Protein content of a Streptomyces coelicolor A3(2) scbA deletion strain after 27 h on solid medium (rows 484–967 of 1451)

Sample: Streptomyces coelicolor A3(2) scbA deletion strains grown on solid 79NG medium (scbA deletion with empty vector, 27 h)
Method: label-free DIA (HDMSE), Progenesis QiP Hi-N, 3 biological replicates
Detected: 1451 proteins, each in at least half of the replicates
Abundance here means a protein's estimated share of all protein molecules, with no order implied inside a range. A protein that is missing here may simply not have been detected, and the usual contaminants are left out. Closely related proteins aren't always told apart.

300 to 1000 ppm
symbol,protein name
acdH2,Acyl-CoA dehydrogenase
acsA,Acetyl-coenzyme A synthetase
actVA2,Pyridoxamine 5'-phosphate oxidase putative domain-containing protein
actVA4,Rhodanese domain-containing protein
alc,Probable allantoicase
apeB,Probable M18 family aminopeptidase 2
arc,Proteasome-associated ATPase
aroA1,3-phosphoshikimate 1-carboxyvinyltransferase 1
aroH,Phospho-2-dehydro-3-deoxyheptonate aldolase
arsC,SCO2206 protein ( arsCprotein_ SC3H12.14 protein_ SC10B7.01 protein )
bioB,Biotin synthase
bkdB2,Branched-chain alpha keto acid dehydrogenase E1 beta subunit
bkdC2,Dihydrolipoamide acetyltransferase component of pyruvate dehydrogenase complex
cmk,Cytidylate kinase
coaD,Phosphopantetheine adenylyltransferase
cobQ,Cobyric acid synthase
cvnA1,histidine kinase
cysA,Putative cystathionine gamma-lyase
cysS,Cysteine--tRNA ligase
dapF,Diaminopimelate epimerase
der,GTPase Der
dhsB,Fumarate reductase iron-sulfur subunit
egtD,Histidine N-alpha-methyltransferase
f40,Cold shock protein
fabD,Malonyl CoA:acyl carrier protein malonyltransferase
fabG3,3-oxoacyl-[acyl-carrier protein] reductase
galE1,UDP-glucose 4-epimerase
galE2,UDP-glucose 4-epimerase
gatD,Lipid II isoglutaminyl synthase (glutamine-hydrolyzing) subunit GatD
glyA,Serine hydroxymethyltransferase
gpmA,"2,3-bisphosphoglycerate-dependent phosphoglycerate mutase"
hrdB,RNA polymerase principal sigma factor HrdB
idi,Isopentenyl-diphosphate Delta-isomerase
leuD,3-isopropylmalate dehydratase small subunit
lexA,LexA repressor
lipA,Lipoyl synthase
lipB,Octanoyltransferase
malE,Maltose-binding protein
manA,mannose-6-phosphate isomerase
map,Methionine aminopeptidase
mca,Mycothiol S-conjugate amidase
menG,Demethylmenaquinone methyltransferase
murD,UDP-N-acetylmuramoylalanine--D-glutamate ligase
murE,"UDP-N-acetylmuramoyl-L-alanyl-D-glutamate--2,6-diaminopimelate ligase"
narG2,nitrate reductase (quinone)
nrdM,Ribonucleoside-diphosphate reductase subunit beta
opuAA,Glycine betaine transport ATP-binding protein
paaK,Phenylacetate-coenzyme A ligase
pat,Aromatic amino acid aminotransferase
pglX,Adenine-specific methyltransferase PglX
prfA,Peptide chain release factor 1
prfB,Peptide chain release factor 2
proA,Gamma-glutamyl phosphate reductase
ptsH,Phosphocarrier protein HPr
rbfA,Ribosome-binding factor A
rlmN,Probable dual-specificity RNA methyltransferase RlmN
rplV,Large ribosomal subunit protein uL22
rplX,Large ribosomal subunit protein uL24
rplY,Large ribosomal subunit protein bL25
rpmI,Large ribosomal subunit protein bL35
SCF91.05c,Zinc-containing dehydrogenase
SCO0498,L-lysine N6-monooxygenase MbtG
SCO0525,SAM-dependent methyltransferase
SCO0608,Regulatory protein
SCO1123,Uncharacterized protein
SCO1152,Helicase
SCO1351,Large transcriptional regulator
SCO1388,Mannose-1-phosphate guanyltransferase
SCO1423,Glycosyl transferase
SCO1424,Amidohydrolase 3 domain-containing protein
SCO1463,Transcriptional regulator
SCO1553,uroporphyrinogen-III C-methyltransferase
SCO1665,DUF3090 domain-containing protein
SCO1706,Aldehyde dehydrogenase
SCO1768,Pseudouridine synthase
SCO1772,Partitioning or sporulation protein
SCO1794,UPF0098 protein SCO1794
SCO1838,Enoyl-CoA hydratase/isomerase
SCO1856,Precorrin-6Y C5_15-methyltransferase
SCO1920,NIF system FeS cluster assembly NifU N-terminal domain-containing protein
SCO1959,Maleylpyruvate isomerase family mycothiol-dependent enzyme
SCO2012,Branched chain amino acid transport ATP-binding protein
SCO2140,Transcriptional regulator
SCO2164,Integral membrane efflux protein
SCO2168,PspA/IM30 family protein
SCO2321,Secreted protein
SCO2367,TerD domain-containing protein
SCO2380,Beta-lactamase-related domain-containing protein
SCO2462,Sugar kinase
SCO2780,Secreted protein
SCO2855,SEC-C domain-containing protein
SCO2887,Membrane protein
SCO2902,dITP/XTP pyrophosphatase
SCO3052,UDP-glucose 6-dehydrogenase
SCO3058,Dipeptidase
SCO3077,Cystathionine beta-synthase
SCO3116,Knr4/Smi1-like domain-containing protein
SCO3242,Puitative transferase
SCO3245,Salicylate hydroxylase (Putative secreted protein)
SCO3285,Large glycine/alanine rich protein
SCO3420,Aldehyde dehydrogenase
SCO3478,Dehydrogenase
SCO3481,Glycosyl hydrolase
SCO3487,Hydrolase
SCO3601,RCK C-terminal domain-containing protein
SCO3617,DUF5063 domain-containing protein
SCO3647,DUF3151 domain-containing protein
SCO3677,Purine phosphoribosyltransferase
SCO3794,Glycosyl transferase
SCO3845,PPM-type phosphatase domain-containing protein
SCO3887,Partitioning or sporulation protein
SCO3929,Tetratricopeptide repeat protein
SCO3974,DUF5926 domain-containing protein
SCO4026,ATP binding protein
SCO4033,Membrane protein
SCO4136,Metal-sensitive transcriptional regulator
SCO4185,Asparaginase
SCO4244,Baseplate protein J-like domain-containing protein
SCO4297,Oxidoreduxtase
SCO4388,citrate synthase (unknown stereospecificity)
SCO4595,Oxidoreductase
SCO4687,Uncharacterized protein
SCO4829,Oxidoreductase
SCO4913,Aldehyde dehydrogenase
SCO5022,Lipoprotein
SCO5144,Acyl CoA isomerase
SCO5169,ATP-binding protein
SCO5196,AIM24 family protein
SCO5203,Uncharacterized protein
SCO5262,Dehydrogenase
SCO5267,Uncharacterized protein
SCO5476,Oligopeptide transport integral membrane protein
SCO5510,Dehydrogenase
SCO5655,Aminotransferase
SCO5711,Riboflavin biosynthesis protein
SCO5717,AAA domain-containing protein
SCO5836,DNA topoisomerase (ATP-hydrolyzing)
SCO5901,Uncharacterized RNA methyltransferase SCO5901
SCO6109,Secreted hydrolase
SCO6162,Two-component system response regulator
SCO6201,Glyoxylate carboligase
SCO6216,Acyl-CoA thioesterase
SCO6341,Exonuclease
SCO6471,Citratelyase
SCO6531,ATP/GTP binding protein
SCO6717,Acyl-[acyl-carrier protein] desaturase
SCO6732,3-hydroxyacyl-CoA dehydrogenase
SCO6743,Transcriptional accessory protein
SCO6758,ABC transporter ATP-binding component
SCO6763,Polyprenyl synthatase
SCO6772,Tyrosine specific protein phosphatases domain-containing protein
SCO6988,Oxidoreductase
SCO7057,Esterase
SCO7418,Cytochrome P450-family protein
SCO7481,Co-chaperone DjlA N-terminal domain-containing protein
SCO7652,Acetyltransferase
serS,Serine--tRNA ligase
sodF1,Superoxide dismutase [Fe-Zn] 1
sodN,Superoxide dismutase [Ni]
tdh,L-threonine 3-dehydrogenase
thrA,Homoserine dehydrogenase
thrS,Threonine--tRNA ligase
topA,DNA topoisomerase 1
zwf,Glucose-6-phosphate 1-dehydrogenase

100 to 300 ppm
gene,description
absA2,Two component system response regulator
aceB1,Malate synthase
aceE2,Pyruvate dehydrogenase E1 component
ackA,Acetate kinase
actIV,Cyclase
actVA3,Uncharacterized protein
actVA5,Hydrolase
afsQ1,Transcriptional regulatory protein AfsQ1
allB,Allantoinase
apt,Adenine phosphoribosyltransferase
argS,Arginine--tRNA ligase
aroK,Shikimate kinase
atpC,ATP synthase epsilon chain
atrA,Secreted protein
bldD,DNA-binding protein
bldKC,BldKC_ putative ABC transport system integral membrane protein
carA,Carbamoyl phosphate synthase small chain
cdaPS3,CDA peptide synthetase III
cdaPSI,CDA peptide synthetase I
cdaR,Transcriptional regulator
clpX,ATP-dependent Clp protease ATP-binding subunit ClpX
coaBC,Coenzyme A biosynthesis bifunctional protein CoaBC
cobB,"Hydrogenobyrinate a,c-diamide synthase"
cobI,Precorrin-2 C20-methyltransferase
cpfC,Coproporphyrin III ferrochelatase
cseB,Transcriptional regulatory protein CseB
cutR,Transcriptional regulatory protein CutR
cvnA13,Sensor histidine kinase
cvnB2,Roadblock/LAMTOR2 domain-containing protein
cvnB4,Roadblock/LAMTOR2 domain-containing protein
cvnC13,DUF742 domain-containing protein
cvnD13,ATP/GTP-binding protein
dapB,4-hydroxy-tetrahydrodipicolinate reductase
dapE,Succinyl-diaminopimelate desuccinylase
def4,Peptide deformylase 4
deoA,Thymidine phosphorylase
desD,Uncharacterized protein
disA,DNA integrity scanning protein DisA
dxr,1-deoxy-D-xylulose 5-phosphate reductoisomerase
ecaA,ABC-transport protein
f42a,F42a
fabG2,3-oxoacyl-[acyl-carrier protein] reductase
fabH3,Beta-ketoacyl-[acyl-carrier-protein] synthase III 3
fbiA,Phosphoenolpyruvate transferase
fbiC,FO synthase
folK,2-amino-4-hydroxy-6-hydroxymethyldihydropteridine diphosphokinase
fpgS,Folylpolyglutamate synthase
fumC,Fumarate hydratase class II
galK,Galactokinase
gbsA,Betaine aldehyde dehydrogenase
glkA,Glucokinase
gluC,Glutamate permease
gmk,Guanylate kinase
gpsA,Glycerol-3-phosphate dehydrogenase [NAD(P)+]
gylR,Glycerol operon regulatory protein
gyrB,DNA gyrase subunit B
hemA,Glutamyl-tRNA reductase
hemC1,Porphobilinogen deaminase 1
hisD,Histidinol dehydrogenase
hisF,Imidazole glycerol phosphate synthase subunit HisF
hmgA,"Homogentisate 1,2-dioxygenase"
ilvD,Dihydroxy-acid dehydratase
ispH,4-hydroxy-3-methylbut-2-enyl diphosphate reductase
katA,Catalase
khpA,RNA-binding protein KhpA
leuA,2-isopropylmalate synthase
manB,Phosphomannomutase
moeA,Molybdopterin molybdenumtransferase
mqnA,Chorismate dehydratase
mqnD,"1,4-dihydroxy-6-naphtoate synthase"
msdA,Methylmalonic acid semialdehyde dehydrogenase
mshD,Mycothiol acetyltransferase
msrA,Peptide methionine sulfoxide reductase MsrA
murA2,UDP-N-acetylglucosamine transferase
murF,UDP-N-acetylmuramoyl-tripeptide--D-alanyl-D-alanine ligase
mutA,Methylmalonyll-CoA mutase
nadC,nicotinate-nucleotide diphosphorylase (carboxylating)
ngcE,Diacetylchitobiose binding protein NgcE
opuABC,Glycine betaine transport system permease protein
orn,Oligoribonuclease
paaB,Phenylacetic acid degradation protein PaaB
paaC,Phenylacetic acid degradation protein PaaC
pafA,Pup--protein ligase
pdxT,Pyridoxal 5'-phosphate synthase subunit PdxT
pgl,6-phosphogluconolactonase
pgm,Phosphoglucomutase
pkaH,non-specific serine/threonine protein kinase
ppgK,Polyphosphate glucokinase
priA,Phosphoribosyl isomerase A
purC,Phosphoribosylaminoimidazole-succinocarboxamide synthase
purK,N5-carboxyaminoimidazole ribonucleotide synthase
pyc,Pyruvate carboxylase
pyk1,Pyruvate kinase
qcrC,Cytochrome bc1 complex cytochrome c subunit
recA,Protein RecA
redG,Oxidase
redL,Polyketide synthase
redW,L-prolyl-[peptidyl-carrier protein] dehydrogenase
rimO,Ribosomal protein uS12 methylthiotransferase RimO
rimP,Ribosome maturation factor RimP
rocD,ornithine aminotransferase
rpe,Ribulose-phosphate 3-epimerase
rsfS,Ribosomal silencing factor RsfS
SCH1029c1,Aldose 1-epimerase
SCO0179,Zinc-containing dehydrogenase
SCO0200,UspA domain-containing protein
SCO0247,Sporulation protein
SCO0256,diacetyl reductase [(S)-acetoin forming]
SCO0277,Peptidase E
SCO0395,Epimerase/dehydratase
SCO0499,Formyltransferase
SCO0592,FAD-binding PCMH-type domain-containing protein
SCO0627,ATP utilising protein
SCO0731,Transferase
SCO0740,Hydrolase
SCO0763,Oxidoreductase
SCO0769,Oxidoreductase
SCO0804,PIG-L family deacetylase
SCO0857,TetR-family regulator
SCO0884,Probable oxidoreductase
SCO1020,TerD domain-containing protein
SCO1054,Aminotransferase
SCO1174,Probable aldehyde dehydrogenase
SCO1278,ATP/GTP-binding protein
SCO1384,FHA domain-containing protein
SCO1414,Ankyrin-like protein
SCO1453,Luciferase-like domain-containing protein
SCO1544,Thioredoxin domain-containing protein
SCO1545,Acetyltransferase
SCO1546,Aminotransferase
SCO1563,Acetyltransferase
SCO1568,TetR-family transcriptional regulator
SCO1597,rRNA methylase
SCO1661,Glycerol-3-phosphate dehydrogenase
SCO1666,Phosphatase
SCO1676,Peptidase
SCO1788,GCN5-related N-acetyltransferase-like domain-containing protein
SCO1790,Tetratricopeptide repeat protein
SCO1796,Secreted protein
SCO1804,S-adenosylmethionine:tRNA ribosyltransferase-isomerase
SCO1806,ABC transporter ATP-binding protein
SCO1839,Transcriptional regulator
SCO1870,DUF1349 domain-containing protein
SCO1871,Aldehyde dehydrogenase
SCO1952,Nucleotide-binding protein SCO1952
SCO1964,Export associated protein
SCO2004,Formate dehydrogenase
SCO2045,Mycothiol-dependent maleylpyruvate isomerase metal-binding domain-containing protein
SCO2129,SRPBCC family protein
SCO2169,Integral membrane protein
SCO2285,Oxidoreductase
SCO2439,Calcium-binding protein
SCO2469,DnaG gene and flanking genes
SCO2497,DUS-like FMN-binding domain-containing protein
SCO2508,Metal uptake regulation protein
SCO2519,Integral membrane protein
SCO2532,PhoH-like protein
SCO2538,Cytidine deaminase
SCO2546,Adenine deaminase
SCO2570,Secreted protein
SCO2591,Secreted protein
SCO2600,DUF2344 domain-containing protein
SCO2616,Membrane protein
SCO2634,DSBA-like thioredoxin domain-containing protein
SCO2668,VWFA domain-containing protein
SCO2669,FHA domain-containing protein
SCO2671,Globin
SCO2761,Secreted tripeptidyl aminopeptidase
SCO2769,Acetolactate synthase
SCO2837,Secreted protein
SCO2899,10 kDa chaperonin
SCO2900,Membrane protein
SCO2910,Cysteine synthase
SCO2913,MPN domain-containing protein
SCO2917,Nicotinate phosphoribosyltransferase
SCO2920,Secreted protease
SCO3026,Bifunctional glucose-6-phosphate/mannose-6-phosphate isomerase C-terminal domain-containing protein
SCO3049,Acyl-CoA hydrolase
SCO3063,Two-component system reponse regulator
SCO3071,Chlorohydrolase
SCO3072,Amino acid hydrolase
SCO3075,Transcriptional regulator
SCO3089,ABC transporter ATP-binding protein
SCO3094,DUF501 domain-containing protein
SCO3100,NTP pyrophosphohydrolase MazG putative catalytic core domain-containing protein
SCO3115,SUKH-4 family immunity protein
SCO3119,SCO3119 protein ( SCE41.28cprotein )
SCO3147,ABC transporter ATP-binding subunit
SCO3151,TatD family hydrolase
SCO3184,Penicillin acylase
SCO3188,Purine nucleoside phosphorylase
SCO3218,MbtH-like domain-containing protein
SCO3229,4-hydroxyphenylpyruvic acid dioxygenase
SCO3239,Hydrolase TatD
SCO3244,Secreted protein
SCO3249,Acyl carrier protein
SCO3307,SAM-dependent methyltransferase
SCO3342,Glycine-rich secreted protein
SCO3353,Uncharacterized protein
SCO3476,Short-chain dehydrogenase
SCO3485,LacI-family transcriptional regulator
SCO3545,Transferase
SCO3667,Secreted solute-binding protein
SCO3727,Stress response protein
SCO3807,Hydrolase
SCO3808,Maleylpyruvate isomerase family mycothiol-dependent enzyme
SCO3841,DUF2252 domain-containing protein
SCO3846,FtsW/RodA/SpoVE family cell cycle protein
SCO3956,ABC transporter ATP-binding protein
SCO3958,ABC transporter ATP-binding protein
SCO4036,Uncharacterized protein SCO4036
SCO4039,tRNA adenosine deaminase-associated protein
SCO4118,TetR-family transcriptional regulator
SCO4128,Membrane protein
SCO4137,DUF47 domain-containing protein
SCO4156,Two-component systen response regulator
SCO4231,Lipoprotein
SCO4232,Transcriptional factor regulator
SCO4242,Membrane protein
SCO4246,Gp5/Type VI secretion system Vgr protein OB-fold domain-containing protein
SCO4247,LysM domain-containing protein
SCO4256,Hydrolytic protein
SCO4258,Hydrolytic protein
SCO4259,AAA family ATPase
SCO4260,Pvc16 N-terminal domain-containing protein
SCO4287,DUF3263 domain-containing protein
SCO4314,Mycothiol-dependent maleylpyruvate isomerase metal-binding domain-containing protein
SCO4328,Lipoprotein
SCO4411,Calcium binding protein
SCO4470,Phosphoglycerate mutase
SCO4493,AsnC-family transcriptional regulator
SCO4583,Polyprenyl diphosphate synthase
SCO4637,MaoC-like domain-containing protein
SCO4651,Putative lipoprotein SCO4651
SCO4689,LuxR family transcriptional regulator
SCO4732,Membrane protein
SCO4797,ATP-dependent DNA helicase
SCO4886,Sugar ABC transporter ATP-binding protein
SCO4895,ECF sigma factor
SCO4916,Phosphomannomutase
SCO4917,Purine nucleoside phosphorylase
SCO4923,Nucleoside triphosphate pyrophosphatase
SCO4990,RidA family protein
SCO4994,Uncharacterized protein
SCO5064,Bifunctional protein
SCO5071,Hydroxylacyl-CoA dehydrogenase
SCO5072,Hydroxylacyl-CoA dehydrogenase
SCO5087,Actinorhodin polyketide putative beta-ketoacyl synthase 1
SCO5090,Actinorhodin polyketide synthase bifunctional cyclase/dehydratase
SCO5110,Lipoprotein
SCO5136,Aminotransferase
SCO5166,Helicase
SCO5167,tRNA 2-methylthio-N6-isopentenyl adenosine(37) hydroxylase MiaE-like protein
SCO5195,TerD domain-containing protein
SCO5204,UPF0182 protein SCO5204
SCO5288,Protein phosphatase 2C domain-containing protein
SCO5331,DNA methylase
SCO5405,Transcriptional regulator
SCO5458,Lipoprotein
SCO5464,SCO5464 protein ( SC3D11.21protein )
SCO5478,Oligopeptide transport system integral membrane protein
SCO5500,Membrane protein
SCO5546,Fumarylacetoacetate hydrolase family protein
SCO5552,Regulator
SCO5590,Uncharacterized protein
SCO5662,Aminodeoxyfutalosine deaminase
SCO5724,ESAT-6-like protein
SCO5735,Integral membrane protein
SCO5741,Membrane protein
SCO5749,Two-component regulator
SCO5783,RCK C-terminal domain-containing protein
SCO5798,Secreted protein
SCO5806,TerD domain-containing protein
SCO5813,Uncharacterized protein
SCO5843,Phosphodiesterase
SCO5917,HTH merR-type domain-containing protein
SCO6009,Solute-binding protein
SCO6026,3-hydroxyacyl-CoA dehydrogenase
SCO6085,Aminoglycoside phosphotransferase domain-containing protein
SCO6199,Secreted esterase
SCO6206,Putative hydroxypyruvate isomerase
SCO6224,Secreted protein
SCO6225,Secreted protein
SCO6339,3-oxoadipate enol-lactone hydrolase/4-carboxymuconolactone decarboxylase
SCO6340,Metallo-beta-lactamase domain-containing protein
SCO6449,Dehydrogenase
SCO6593,Methyl-accepting transducer domain-containing protein
SCO6606,SAM-dependent methyltransferase
SCO6644,Solute-binding lipoprotein
SCO6752,Integral membrane transferase
SCO6754,Glycerol dehydrogenase
SCO6756,Glycosyltransferase
SCO6766,Radical SAM core domain-containing protein
SCO6776,Metallo-beta-lactamase domain-containing protein
SCO6828,Secreted protein
SCO7022,Uncharacterized protein
SCO7073,DhaK domain-containing protein
SCO7168,GntR-family transcriptional regulator
SCO7271,Ion channel subunit
SCO7286,Oxidoreducatse
SCO7293,AIM24 family protein
SCO7295,LuxR-family regulator
SCO7356,Oxidoreductase
SCO7360,YrdC-like domain-containing protein
SCO7417,Cytochrome P450-family protein
SCO7580,SAM-dependent methyltransferase
sdaA,L-serine dehydratase
secF,Multifunctional fusion protein
secY,Protein translocase subunit SecY
sepF2,Cell division protein SepF 2
tatA,Sec-independent protein translocase protein TatA
thiE,Thiamine-phosphate synthase
thrB,Homoserine kinase
tmk,Thymidylate kinase
tri1,Tricorn protease homolog 1
trkA,Trk system potassium uptake protein TrkA
tyrS,Tyrosine--tRNA ligase
ung1,Uracil-DNA glycosylase 1
uppS1,Isoprenyl transferase 1
xylA,Xylose isomerase